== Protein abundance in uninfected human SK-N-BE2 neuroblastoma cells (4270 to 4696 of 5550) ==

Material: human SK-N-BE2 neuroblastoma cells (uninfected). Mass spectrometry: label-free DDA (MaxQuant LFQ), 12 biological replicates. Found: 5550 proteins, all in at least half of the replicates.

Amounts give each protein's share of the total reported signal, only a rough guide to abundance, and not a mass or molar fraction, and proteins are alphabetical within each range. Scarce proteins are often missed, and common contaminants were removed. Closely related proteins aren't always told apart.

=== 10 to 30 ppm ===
ABCA3 (Phospholipid-transporting ATPase ABCA3) [Q99758]
AGA (N(4)-(beta-N-acetylglucosaminyl)-L-asparaginase) [P20933]
AGAP1 (Arf-GAP with GTPase, ANK repeat and PH domain-containing protein 1) [E7EUN2]
ANKRD17 (Ankyrin repeat domain-containing protein 17) [O75179]
AP1S1 (AP-1 complex subunit sigma-1A) [P61966]
AP3M2 (AP-3 complex subunit mu-2) [P53677]
ARAP3 (Arf-GAP with Rho-GAP domain, ANK repeat and PH domain-containing protein 3) [Q8WWN8]
ARHGAP35 (Rho GTPase-activating protein 35) [Q9NRY4]
ARMT1 (Damage-control phosphatase ARMT1) [Q9H993]
ARPC5L (Actin-related protein 2/3 complex subunit 5-like protein) [Q9BPX5]
ATP11C (Phospholipid-transporting ATPase IG) [Q8NB49]
ATP6V0A2 (V-type proton ATPase 116 kDa subunit a 2) [Q9Y487]
CCZ1/CCZ1B (Vacuolar fusion protein CCZ1 homolog) [P86791]
CENPH (Centromere protein H) [Q9H3R5]
CEP43 (Centrosomal protein 43) [O95684]
CEP85 (Centrosomal protein of 85 kDa) [Q6P2H3]
CGREF1 (Cell growth regulator with EF hand domain protein 1) [Q99674]
CKS2 (Cyclin-dependent kinases regulatory subunit 2) [P33552]
CNOT11 (CCR4-NOT transcription complex subunit 11) [Q9UKZ1]
CNST (Consortin) [Q6PJW8]
COMMD2 (COMM domain-containing protein 2) [Q86X83]
CPLX1 (Complexin-1) [O14810]
CRLF3 (Cytokine receptor-like factor 3) [Q8IUI8]
CRYBG3 (Very large A-kinase anchor protein) [Q68DQ2]
CYP20A1 (Cytochrome P450 20A1) [Q6UW02]
DBH (Dopamine beta-hydroxylase) [P09172]
DDA1 (DET1- and DDB1-associated protein 1) [Q9BW61]
DDX59 (Probable ATP-dependent RNA helicase DDX59) [Q5T1V6]
DGCR8 (Microprocessor complex subunit DGCR8) [Q8WYQ5]
DNMBP (Dynamin-binding protein) [Q6XZF7]
DOCK4 (Dedicator of cytokinesis protein 4) [Q8N1I0]
DUS2 (tRNA-dihydrouridine(20) synthase [NAD(P)+]-like) [Q9NX74]
EGFR (Epidermal growth factor receptor) [P00533]
ELOVL1 (Very long chain fatty acid elongase 1) [Q9BW60]
ERGIC3 (Endoplasmic reticulum-Golgi intermediate compartment protein 3) [Q9Y282]
ERLEC1 (Endoplasmic reticulum lectin 1) [Q96DZ1]
ETFDH (Electron transfer flavoprotein-ubiquinone oxidoreductase, mitochondrial) [Q16134]
FAIM (Fas apoptotic inhibitory molecule 1) [Q9NVQ4]
FAM111B (Serine protease FAM111B) [Q6SJ93]
FXN (Frataxin, mitochondrial) [Q16595]
GAB2 (GRB2-associated-binding protein 2) [Q9UQC2]
GLUL (Glutamine synthetase) [P15104]
GMPPB (Mannose-1-phosphate guanylyltransferase catalytic subunit beta) [Q9Y5P6]
GOLGA1 (Golgin subfamily A member 1) [Q92805]
GOLGA7 (Golgin subfamily A member 7) [Q7Z5G4]
GOLM2 (Protein GOLM2) [Q6P4E1]
GRK5 (G protein-coupled receptor kinase 5) [P34947]
GTF2H2C/GTF2H2 (General transcription factor IIH subunit 2-like protein) [Q6P1K8]
HDAC3 (Histone deacetylase 3) [O15379]
HDAC9 (Histone deacetylase 9) [Q9UKV0]
HEXA (Beta-hexosaminidase subunit alpha) [P06865]
HMGXB4 (HMG domain-containing protein 4) [Q9UGU5]
INO80 (Chromatin-remodeling ATPase INO80) [Q9ULG1]
INSR (Insulin receptor) [P06213]
JAK1 (Tyrosine-protein kinase JAK1) [P23458]
JMY (Junction-mediating and -regulatory protein) [Q8N9B5]
KDM3A (Lysine-specific demethylase 3A) [Q9Y4C1]
KIF15 (Kinesin-like protein KIF15) [Q9NS87]
LMAN2L (VIP36-like protein) [Q9H0V9]
LRRC57 (Leucine-rich repeat-containing protein 57) [Q8N9N7]
MAGI1 (Membrane-associated guanylate kinase, WW and PDZ domain-containing protein 1) [Q96QZ7]
MARS2 (Methionine--tRNA ligase, mitochondrial) [Q96GW9]
MCRS1 (Microspherule protein 1) [Q96EZ8]
MED4 (Mediator of RNA polymerase II transcription subunit 4) [Q9NPJ6]
MED9 (Mediator of RNA polymerase II transcription subunit 9) [Q9NWA0]
MSL1 (Male-specific lethal 1 homolog) [Q68DK7]
MTARC1 (Mitochondrial amidoxime-reducing component 1) [Q5VT66]
MTFR1L (Mitochondrial fission regulator 1-like) [Q9H019]
MTMR9 (Myotubularin-related protein 9) [Q96QG7]
MTRES1 (Mitochondrial transcription rescue factor 1) [Q9P0P8]
NCK1 (SH2/SH3 adapter protein NCK1) [P16333]
NOCT (Nocturnin) [Q9UK39]
NSMCE1 (Non-structural maintenance of chromosomes element 1 homolog) [Q8WV22]
NUP42 (Nucleoporin NUP42) [O15504]
OAS3 (2'-5'-oligoadenylate synthase 3) [Q9Y6K5]
P3H3 (Prolyl 3-hydroxylase 3) [Q8IVL6]
PATZ1 (POZ-, AT hook-, and zinc finger-containing protein 1) [Q9HBE1]
PCNT (Pericentrin) [O95613]
PCYT2 (Ethanolamine-phosphate cytidylyltransferase) [Q99447]
PDCL (Phosducin-like protein) [Q13371]
PDE2A (cGMP-dependent 3',5'-cyclic phosphodiesterase) [O00408]
PIGU (GPI-anchor transamidase component PIGU) [Q9H490]
PLBD2 (Putative phospholipase B-like 2) [Q8NHP8]
PNISR (Arginine/serine-rich protein PNISR) [Q8TF01]
POLR3E (DNA-directed RNA polymerase III subunit RPC5) [Q9NVU0]
PRDM2 (PR domain zinc finger protein 2) [Q13029]
PRMT6 (Protein arginine N-methyltransferase 6) [Q96LA8]
PRR3 (Proline-rich protein 3) [P79522]
PRTFDC1 (Phosphoribosyltransferase domain-containing protein 1) [Q9NRG1]
PTPMT1 (Phosphatidylglycerophosphatase and protein-tyrosine phosphatase 1) [Q8WUK0]
PUS3 (tRNA pseudouridine(38/39) synthase) [Q9BZE2]
PYCR3 (Pyrroline-5-carboxylate reductase 3) [Q53H96]
RAB23 (Ras-related protein Rab-23) [Q9ULC3]
RCCD1 (RCC1 domain-containing protein 1) [A6NED2]
RGS10 (Regulator of G-protein signaling 10) [O43665]
RLF (Zinc finger protein Rlf) [Q13129]
RPP25 (Ribonuclease P protein subunit p25) [Q9BUL9]
RPS6KB1 (Ribosomal protein S6 kinase beta-1) [P23443]
SETD2 (Histone-lysine N-methyltransferase SETD2) [Q9BYW2]
SETD7 (Histone-lysine N-methyltransferase SETD7) [Q8WTS6]
SETMAR (Histone-lysine N-methyltransferase SETMAR) [Q53H47]
SLC5A6 (Sodium-dependent multivitamin transporter) [Q9Y289]
SLC6A15 (Sodium-dependent neutral amino acid transporter B(0)AT2) [Q9H2J7]
SPART (Spartin) [Q8N0X7]
SPG21 (Maspardin) [Q9NZD8]
SPG7 (Mitochondrial inner membrane m-AAA protease component paraplegin) [Q9UQ90]
SPINDOC (Spindlin interactor and repressor of chromatin-binding protein) [Q9BUA3]
SPRY4 (Protein sprouty homolog 4) [Q9C004]
STAMBPL1 (AMSH-like protease) [Q96FJ0]
TAF7 (Transcription initiation factor TFIID subunit 7) [Q15545]
TBC1D13 (TBC1 domain family member 13) [Q9NVG8]
TBC1D9B (TBC1 domain family member 9B) [Q66K14]
TBCEL (Tubulin-specific chaperone cofactor E-like protein) [Q5QJ74]
THAP12 (52 kDa repressor of the inhibitor of the protein kinase) [O43422]
TMEM106B (Transmembrane protein 106B) [Q9NUM4]
TMEM126B (Complex I assembly factor TMEM126B, mitochondrial) [Q8IUX1]
TMEM223 (Transmembrane protein 223) [A0PJW6]
TMEM245 (Transmembrane protein 245) [Q9H330]
TMF1 (TATA element modulatory factor) [P82094]
TNIK (TRAF2 and NCK-interacting protein kinase) [Q9UKE5]
TP53RK (EKC/KEOPS complex subunit TP53RK) [Q96S44]
TRAFD1 (TRAF-type zinc finger domain-containing protein 1) [O14545]
TRAM1 (Translocating chain-associated membrane protein 1) [Q15629]
TRAPPC4 (Trafficking protein particle complex subunit 4) [Q9Y296]
TRIAP1 (TP53-regulated inhibitor of apoptosis 1) [O43715]
TRIM47 (E3 ubiquitin-protein ligase TRIM47) [Q96LD4]
TRUB2 (Pseudouridylate synthase TRUB2, mitochondrial) [O95900]
TTC19 (Tetratricopeptide repeat protein 19, mitochondrial) [Q6DKK2]
USP19 (Ubiquitin carboxyl-terminal hydrolase 19) [O94966]
USP32 (Ubiquitin carboxyl-terminal hydrolase 32) [Q8NFA0]
VPS39 (Vam6/Vps39-like protein) [Q96JC1]
VPS72 (Vacuolar protein sorting-associated protein 72 homolog) [Q15906]
WIPI2 (WD repeat domain phosphoinositide-interacting protein 2) [Q9Y4P8]
XIRP2 (Xin actin-binding repeat-containing protein 2) [A4UGR9]
XXYLT1 (Xyloside xylosyltransferase 1) [Q8NBI6]
ZHX1 (Zinc fingers and homeoboxes protein 1) [Q9UKY1]
ZMAT2 (Zinc finger matrin-type protein 2) [Q96NC0]
ZNF48 (Zinc finger protein 48) [Q96MX3]

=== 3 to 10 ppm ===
ABCC4 (ATP-binding cassette sub-family C member 4) [O15439]
ACAA1 (3-ketoacyl-CoA thiolase, peroxisomal) [P09110]
ACAD8 (Isobutyryl-CoA dehydrogenase, mitochondrial) [Q9UKU7]
ACD (Adrenocortical dysplasia protein homolog) [Q96AP0]
ACTR8 (Actin-related protein 8) [Q9H981]
ADAT3 (Probable inactive tRNA-specific adenosine deaminase-like protein 3) [Q96EY9]
AGO1 (Protein argonaute-1) [Q9UL18]
AK6 (Adenylate kinase isoenzyme 6) [Q9Y3D8]
ALG1 (Chitobiosyldiphosphodolichol beta-mannosyltransferase) [Q9BT22]
ALG2 (Alpha-1,3/1,6-mannosyltransferase ALG2) [Q9H553]
ALK (ALK tyrosine kinase receptor) [Q9UM73]
AMOTL1 (Angiomotin-like protein 1) [Q8IY63]
ANAPC10 (Anaphase-promoting complex subunit 10) [Q9UM13]
ANAPC4 (Anaphase-promoting complex subunit 4) [Q9UJX5]
APOO (MICOS complex subunit MIC26) [Q9BUR5]
ARHGAP11A (Rho GTPase-activating protein 11A) [Q6P4F7]
ARHGEF17 (Rho guanine nucleotide exchange factor 17) [Q96PE2]
ARHGEF18 (Rho guanine nucleotide exchange factor 18) [Q6ZSZ5]
ARL2BP (ADP-ribosylation factor-like protein 2-binding protein) [Q9Y2Y0]
ASDURF (ASNSD1 upstream open reading frame protein) [L0R819]
ATP2B4 (Plasma membrane calcium-transporting ATPase 4) [P23634]
ATXN3 (Ataxin-3) [P54252]
AUH (Methylglutaconyl-CoA hydratase, mitochondrial) [Q13825]
BAG1 (BAG family molecular chaperone regulator 1) [Q99933]
BCAP29 (B-cell receptor-associated protein 29) [Q9UHQ4]
BCAR1 (Breast cancer anti-estrogen resistance protein 1) [P56945]
BDH1 (D-beta-hydroxybutyrate dehydrogenase, mitochondrial) [Q02338]
BLOC1S1 (Biogenesis of lysosome-related organelles complex 1 subunit 1) [P78537]
BOLA3 (BolA-like protein 3) [Q53S33]
BORCS7 (BLOC-1-related complex subunit 7) [Q96B45]
BRIP1 (Fanconi anemia group J protein) [Q9BX63]
BSDC1 (BSD domain-containing protein 1) [Q9NW68]
BUD23 (18S rRNA (guanine-N(7))-methyltransferase) [O43709]
CACNA2D2 (Voltage-dependent calcium channel subunit alpha-2/delta-2) [Q9NY47]
CAMK1D (Calcium/calmodulin-dependent protein kinase type 1D) [Q8IU85]
CAMKK2 (Calcium/calmodulin-dependent protein kinase kinase 2) [Q96RR4]
CASP2 (Caspase-2) [P42575]
CASTOR2 (Cytosolic arginine sensor for mTORC1 subunit 2) [A6NHX0]
CD200 (OX-2 membrane glycoprotein) [P41217]
CDC123 (Translation initiation factor eIF2 assembly protein) [O75794]
CDC37L1 (Hsp90 co-chaperone Cdc37-like 1) [Q7L3B6]
CDC42EP4 (Cdc42 effector protein 4) [Q9H3Q1]
CDK13 (Cyclin-dependent kinase 13) [Q14004]
CENPVL1/CENPVL3 (Centromere protein V-like protein 1) [A0A0U1RR11]
CEP128 (Centrosomal protein of 128 kDa) [Q6ZU80]
CEP350 (Centrosome-associated protein 350) [Q5VT06]
CFAP298 (Cilia- and flagella-associated protein 298) [P57076]
CHMP1B (Charged multivesicular body protein 1b) [Q7LBR1]
CLASRP (CLK4-associating serine/arginine rich protein) [Q8N2M8]
CLCN7 (H(+)/Cl(-) exchange transporter 7) [P51798]
CLK1 (Dual specificity protein kinase CLK1) [P49759]
COMMD4 (COMM domain-containing protein 4) [Q9H0A8]
COQ3 (Ubiquinone biosynthesis O-methyltransferase, mitochondrial) [Q9NZJ6]
COQ7 (NADPH-dependent 3-demethoxyubiquinone 3-hydroxylase, mitochondrial) [Q99807]
CPNE7 (Copine-7) [Q9UBL6]
CRADD (Death domain-containing protein CRADD) [P78560]
CREBBP (CREB-binding protein) [Q92793]
DAB2IP (Disabled homolog 2-interacting protein) [Q5VWQ8]
DCTD (Deoxycytidylate deaminase) [P32321]
DDHD1 (Phospholipase DDHD1) [Q8NEL9]
DHRS7B (Dehydrogenase/reductase SDR family member 7B) [Q6IAN0]
DKK1 (Dickkopf-related protein 1) [O94907]
DMXL2 (DmX-like protein 2) [Q8TDJ6]
DNA2 (DNA replication ATP-dependent helicase/nuclease DNA2) [P51530]
DOCK10 (Dedicator of cytokinesis protein 10) [Q96BY6]
DOLPP1 (Dolichyldiphosphatase 1) [Q86YN1]
DPYD (Dihydropyrimidine dehydrogenase [NADP(+)]) [Q12882]
EDEM3 (ER degradation-enhancing alpha-mannosidase-like protein 3) [Q9BZQ6]
EIF2D (Eukaryotic translation initiation factor 2D) [P41214]
ELL (RNA polymerase II elongation factor ELL) [P55199]
ENDOG (Endonuclease G, mitochondrial) [Q14249]
ERAP1 (Endoplasmic reticulum aminopeptidase 1) [Q9NZ08]
EXOC6 (Exocyst complex component 6) [Q8TAG9]
EYA3 (Protein phosphatase EYA3) [Q99504]
FAM118B (Protein FAM118B) [Q9BPY3]
FAM234A (Protein FAM234A) [Q9H0X4]
FAM32A (Protein FAM32A) [Q9Y421]
FAM76B (Protein FAM76B) [Q5HYJ3]
FBXL18 (F-box/LRR-repeat protein 18) [Q96ME1]
FBXO7 (F-box only protein 7) [Q9Y3I1]
FDX2 (Ferredoxin-2, mitochondrial) [Q6P4F2]
FLVCR1 (Choline/ethanolamine transporter FLVCR1) [Q9Y5Y0]
FNTB (Protein farnesyltransferase subunit beta) [P49356]
FRMD6 (FERM domain-containing protein 6) [Q96NE9]
FRYL (Protein furry homolog-like) [O94915]
FTL (Ferritin light chain) [P02792]
GATD1 (Glutamine amidotransferase-like class 1 domain-containing protein 1) [Q8NB37]
GET1 (Guided entry of tail-anchored proteins factor 1) [O00258]
GGT7 (Glutathione hydrolase 7) [Q9UJ14]
GK/GK3 (Glycerol kinase) [P32189]
GMEB2 (Glucocorticoid modulatory element-binding protein 2) [Q9UKD1]
GON4L (GON-4-like protein) [Q3T8J9]
GPR89B/GPR89A (Golgi pH regulator B) [P0CG08]
GRAMD1A (Protein Aster-A) [Q96CP6]
H6PD (GDH/6PGL endoplasmic bifunctional protein) [O95479]
HDAC4 (Histone deacetylase 4) [P56524]
HDAC7 (Histone deacetylase 7) [Q8WUI4]
HELI (DNA replication helicase) [Q9J3N5] from Varicella-zoster virus
HELZ (Probable helicase with zinc finger domain) [P42694]
HMGCR (3-hydroxy-3-methylglutaryl-coenzyme A reductase) [P04035]
HOXC9 (Homeobox protein Hox-C9) [P31274]
HSD17B8 ((3R)-3-hydroxyacyl-CoA dehydrogenase) [Q92506]
HUS1 (Checkpoint protein HUS1) [O60921]
INSM2 (Insulinoma-associated protein 2) [Q96T92]
IREB2 (Iron-responsive element-binding protein 2) [P48200]
IRF2BP1 (Interferon regulatory factor 2-binding protein 1) [Q8IU81]
ITM2C (Integral membrane protein 2C) [Q9NQX7]
ITPK1 (Inositol-tetrakisphosphate 1-kinase) [Q13572]
ITPR2 (Inositol 1,4,5-trisphosphate-gated calcium channel ITPR2) [Q14571]
JAM2 (Junctional adhesion molecule B) [P57087]
JPH1 (Junctophilin-1) [Q9HDC5]
KANSL2 (KAT8 regulatory NSL complex subunit 2) [Q9H9L4]
KAT6A (Histone acetyltransferase KAT6A) [Q92794]
KCTD5 (BTB/POZ domain-containing protein KCTD5) [Q9NXV2]
KDSR (3-ketodihydrosphingosine reductase) [Q06136]
KIAA1143 (Uncharacterized protein KIAA1143) [Q96AT1]
KLHDC4 (Kelch domain-containing protein 4) [Q8TBB5]
KMT2D (Histone-lysine N-methyltransferase 2D) [O14686]
KNL1 (Outer kinetochore KNL1 complex subunit KNL1) [Q8NG31]
KTI12 (Protein KTI12 homolog) [Q96EK9]
LIX1L (LIX1-like protein) [Q8IVB5]
LRRC8C (Volume-regulated anion channel subunit LRRC8C) [Q8TDW0]
LUZP1 (Leucine zipper protein 1) [Q86V48]
LYSMD1 (LysM and putative peptidoglycan-binding domain-containing protein 1) [Q96S90]
MACO1 (Macoilin) [Q8N5G2]
MADD (MAP kinase-activating death domain protein) [Q8WXG6]
MAN1B1 (Endoplasmic reticulum mannosyl-oligosaccharide 1,2-alpha-mannosidase) [Q9UKM7]
MAP2K4 (Dual specificity mitogen-activated protein kinase kinase 4) [P45985]
MAP4K3 (Mitogen-activated protein kinase kinase kinase kinase 3) [Q8IVH8]
MARK1 (Serine/threonine-protein kinase MARK1) [Q9P0L2]
MB21D2 (Nucleotidyltransferase MB21D2) [Q8IYB1]
MCC (Colorectal mutant cancer protein) [P23508]
MED25 (Mediator of RNA polymerase II transcription subunit 25) [Q71SY5]
MED28 (Mediator of RNA polymerase II transcription subunit 28) [Q9H204]
MED6 (Mediator of RNA polymerase II transcription subunit 6) [O75586]
METTL15 (12S rRNA N(4)-cytidine methyltransferase METTL15) [A6NJ78]
MEX3B (RNA-binding protein MEX3B) [Q6ZN04]
MICOS13 (MICOS complex subunit MIC13) [Q5XKP0]
MICU1 (Calcium uptake protein 1, mitochondrial) [Q9BPX6]
MRPS21 (Small ribosomal subunit protein bS21m) [P82921]
MSRB2 (Methionine-R-sulfoxide reductase B2, mitochondrial) [Q9Y3D2]
MTG2 (Mitochondrial ribosome-associated GTPase 2) [Q9H4K7]
MTIF3 (Translation initiation factor IF-3, mitochondrial) [Q9H2K0]
MYADM (Myeloid-associated differentiation marker) [Q96S97]
N4BP1 (NEDD4-binding protein 1) [O75113]
NDE1 (Nuclear distribution protein nudE homolog 1) [Q9NXR1]
NDFIP1 (NEDD4 family-interacting protein 1) [Q9BT67]
NECAP2 (Adaptin ear-binding coat-associated protein 2) [Q9NVZ3]
NEPRO (Nucleolus and neural progenitor protein) [Q6NW34]
NFKB1 (Nuclear factor NF-kappa-B p105 subunit) [P19838]
NHERF2 (Na(+)/H(+) exchange regulatory cofactor NHE-RF2) [Q15599]
NKAPD1 (Uncharacterized protein NKAPD1) [Q6ZUT1]
NKTR (NK-tumor recognition protein) [P30414]
NME4 (Nucleoside diphosphate kinase, mitochondrial) [O00746]
NOL4L (Nucleolar protein 4-like) [Q96MY1]
NOVA2 (RNA-binding protein Nova-2) [Q9UNW9]
NPC1 (NPC intracellular cholesterol transporter 1) [O15118]
NSG2 (Neuronal vesicle trafficking-associated protein 2) [Q9Y328]
NSMCE3 (Non-structural maintenance of chromosomes element 3 homolog) [Q96MG7]
NSMCE4A (Non-structural maintenance of chromosomes element 4 homolog A) [Q9NXX6]
NXT1 (NTF2-related export protein 1) [Q9UKK6]
OS9 (Protein OS-9) [Q13438]
OTUD4 (OTU domain-containing protein 4) [Q01804]
OTULIN (Ubiquitin thioesterase otulin) [Q96BN8]
OVCA2 (Esterase OVCA2) [Q8WZ82]
OXLD1 (Oxidoreductase-like domain-containing protein 1) [Q5BKU9]
P3H4 (Endoplasmic reticulum protein SC65) [Q92791]
PACC1 (Proton-activated chloride channel) [Q9H813]
PAM (Peptidyl-glycine alpha-amidating monooxygenase) [P19021]
PARG (Poly(ADP-ribose) glycohydrolase) [Q86W56]
PAXX (Protein PAXX) [Q9BUH6]
PCGF1 (Polycomb group RING finger protein 1) [Q9BSM1]
PCGF6 (Polycomb group RING finger protein 6) [Q9BYE7]
PDE4DIP (Myomegalin) [Q5VU43]
PDZD8 (PDZ domain-containing protein 8) [Q8NEN9]
PEX5 (Peroxisomal targeting signal 1 receptor) [P50542]
PHACTR4 (Phosphatase and actin regulator 4) [Q8IZ21]
PHC1 (Polyhomeotic-like protein 1) [P78364]
PI4KB (Phosphatidylinositol 4-kinase beta) [Q9UBF8]
PIAS1 (E3 SUMO-protein ligase PIAS1) [O75925]
PIGG (GPI ethanolamine phosphate transferase 2, catalytic subunit) [Q5H8A4]
PIK3C3 (Phosphatidylinositol 3-kinase catalytic subunit type 3) [Q8NEB9]
PIK3R1 (Phosphatidylinositol 3-kinase regulatory subunit alpha) [P27986]
PIK3R2 (Phosphatidylinositol 3-kinase regulatory subunit beta) [O00459]
PIP4K2A (Phosphatidylinositol 5-phosphate 4-kinase type-2 alpha) [P48426]
PITHD1 (PITH domain-containing protein 1) [Q9GZP4]
PITPNC1 (Cytoplasmic phosphatidylinositol transfer protein 1) [Q9UKF7]
PKMYT1 (Membrane-associated tyrosine- and threonine-specific cdc2-inhibitory kinase) [Q99640]
PMS2 (Mismatch repair endonuclease PMS2) [P54278]
PNKP (Bifunctional polynucleotide phosphatase/kinase) [Q96T60]
POLR3F (DNA-directed RNA polymerase III subunit RPC6) [Q9H1D9]
PON2 (Serum paraoxonase/arylesterase 2) [Q15165]
PPP3CB (Serine/threonine-protein phosphatase 2B catalytic subunit beta isoform) [P16298]
PRKAB1 (5'-AMP-activated protein kinase subunit beta-1) [Q9Y478]
PRKCE (Protein kinase C epsilon type) [Q02156]
PRPF39 (Pre-mRNA-processing factor 39) [Q86UA1]
PSMC3IP (Homologous-pairing protein 2 homolog) [Q9P2W1]
PTEN (Phosphatidylinositol 3,4,5-trisphosphate 3-phosphatase and dual-specificity protein phosphatase PTEN) [P60484]
PWWP3A (PWWP domain-containing DNA repair factor 3A) [Q2TAK8]
QSER1 (Glutamine and serine-rich protein 1) [Q2KHR3]
R3HDM1 (R3H domain-containing protein 1) [Q15032]
RAB13 (Ras-related protein Rab-13) [P51153]
RAB30 (Ras-related protein Rab-30) [Q15771]
RAD1 (Cell cycle checkpoint protein RAD1) [O60671]
RAP1B/RAP1BL (Ras-related protein Rap-1b) [P61224]
RAP1GAP2 (Rap1 GTPase-activating protein 2) [Q684P5]
RAPGEF6 (Rap guanine nucleotide exchange factor 6) [Q8TEU7]
RCN3 (Reticulocalbin-3) [Q96D15]
RECQL5 (ATP-dependent DNA helicase Q5) [O94762]
RELCH (RAB11-binding protein RELCH) [Q9P260]
RERE (Arginine-glutamic acid dipeptide repeats protein) [Q9P2R6]
RICTOR (Rapamycin-insensitive companion of mTOR) [Q6R327]
RINT1 (RAD50-interacting protein 1) [Q6NUQ1]
RNF213 (E3 ubiquitin-protein ligase RNF213) [Q63HN8]
RNF5 (E3 ubiquitin-protein ligase RNF5) [Q99942]
RP9 (Retinitis pigmentosa 9 protein) [Q8TA86]
RPP40 (Ribonuclease P protein subunit p40) [O75818]
RPS4Y1 (Small ribosomal subunit protein eS4, Y isoform 1) [P22090]
RSAD1 (Radical S-adenosyl methionine domain-containing protein 1, mitochondrial) [Q9HA92]
RUSF1 (RUS family member 1) [Q96GQ5]
RWDD1 (RWD domain-containing protein 1) [Q9H446]
RYBP (RING1 and YY1-binding protein) [Q8N488]
S100A4 (Protein S100-A4) [P26447]
SCRN3 (Secernin-3) [Q0VDG4]
SDC2 (Syndecan-2) [P34741]
SEC61G (Protein transport protein Sec61 subunit gamma) [P60059]
SEMA3C (Semaphorin-3C) [Q99985]
SH3D19 (SH3 domain-containing protein 19) [Q5HYK7]
SIRT6 (NAD-dependent protein deacylase sirtuin-6) [Q8N6T7]
SLC30A5 (Proton-coupled zinc antiporter SLC30A5) [Q8TAD4]
SLMAP (Sarcolemmal membrane-associated protein) [Q14BN4]
SMAD1 (Mothers against decapentaplegic homolog 1) [Q15797]
SMARCAL1 (SWI/SNF-related matrix-associated actin-dependent regulator of chromatin subfamily A-like protein 1) [Q9NZC9]
SNX7 (Sorting nexin-7) [Q9UNH6]
SPR (Sepiapterin reductase) [P35270]
ST3GAL4 (CMP-N-acetylneuraminate-beta-galactosamide-alpha-2,3-sialyltransferase 4) [Q11206]
STAT5B/STAT5A (Signal transducer and activator of transcription 5B) [P51692]
STEEP1 (STING ER exit protein) [Q9H5V9]
STK24 (Serine/threonine-protein kinase 24) [Q9Y6E0]
STRN4 (Striatin-4) [Q9NRL3]
STX1A (Syntaxin-1A) [Q16623]
SURF1 (Surfeit locus protein 1) [Q15526]
SYNRG (Synergin gamma) [Q9UMZ2]
TAF1C (TATA box-binding protein-associated factor RNA polymerase I subunit C) [Q15572]
TAF6L (TAF6-like RNA polymerase II p300/CBP-associated factor-associated factor 65 kDa subunit 6L) [Q9Y6J9]
TARBP2 (RISC-loading complex subunit TARBP2) [Q15633]
TDP2 (Tyrosyl-DNA phosphodiesterase 2) [O95551]
TGS1 (Trimethylguanosine synthase) [Q96RS0]
THG1L (Probable tRNA(His) guanylyltransferase) [Q9NWX6]
TMEM65 (Transmembrane protein 65) [Q6PI78]
TMEM68 (DGAT1/2-independent enzyme synthesizing storage lipids) [Q96MH6]
TMLHE (Trimethyllysine dioxygenase, mitochondrial) [Q9NVH6]
TMTC2 (Protein O-mannosyl-transferase TMTC2) [Q8N394]
TOR1B (Torsin-1B) [O14657]
TRIM26 (Tripartite motif-containing protein 26) [Q12899]
TRMT11 (tRNA (guanine(10)-N(2))-methyltransferase TRMT11) [Q7Z4G4]
TSC2 (Tuberin) [P49815]
TUB (Tubby protein homolog) [P50607]
TUT4 (Terminal uridylyltransferase 4) [Q5TAX3]
TYMS (Thymidylate synthase) [P04818]
UBAC2 (Ubiquitin-associated domain-containing protein 2) [Q8NBM4]
UNC119B (Protein unc-119 homolog B) [A6NIH7]
URI1 (Unconventional prefoldin RPB5 interactor 1) [O94763]
USP34 (Ubiquitin carboxyl-terminal hydrolase 34) [Q70CQ2]
VPS13B (Intermembrane lipid transfer protein VPS13B) [Q7Z7G8]
VPS25 (Vacuolar protein-sorting-associated protein 25) [Q9BRG1]
VPS50 (Syndetin) [Q96JG6]
WASF2 (Actin-binding protein WASF2) [Q9Y6W5]
WASHC3 (WASH complex subunit 3) [Q9Y3C0]
WDR41 (WD repeat-containing protein 41) [Q9HAD4]
WDR48 (WD repeat-containing protein 48) [Q8TAF3]
WDR59 (GATOR2 complex protein WDR59) [Q6PJI9]
WDR81 (WD repeat-containing protein 81) [Q562E7]
WRAP53 (Telomerase Cajal body protein 1) [Q9BUR4]
YIF1A (Protein YIF1A) [O95070]
YRDC (Threonylcarbamoyl-AMP synthase) [Q86U90]
ZBTB40 (Zinc finger and BTB domain-containing protein 40) [Q9NUA8]
ZC3H7B (Zinc finger CCCH domain-containing protein 7B) [Q9UGR2]
ZFHX3 (Zinc finger homeobox protein 3) [Q15911]
ZKSCAN1 (Zinc finger protein with KRAB and SCAN domains 1) [P17029]
ZKSCAN8 (Zinc finger protein with KRAB and SCAN domains 8) [Q15776]
ZNF143 (Zinc finger protein 143) [P52747]
ZNF316 (Zinc finger protein 316) [A6NFI3]
ZNF330 (Zinc finger protein 330) [Q9Y3S2]
ZNF593 (Zinc finger protein 593) [O00488]
ZNF668 (Zinc finger protein 668) [Q96K58]
ZNF787 (Zinc finger protein 787) [Q6DD87]
ZNG1B/ZNG1A/ZNG1E/… (Zinc-regulated GTPase metalloprotein activator 1B) [Q8IUF1]
ZYG11B (Protein zyg-11 homolog B) [Q9C0D3]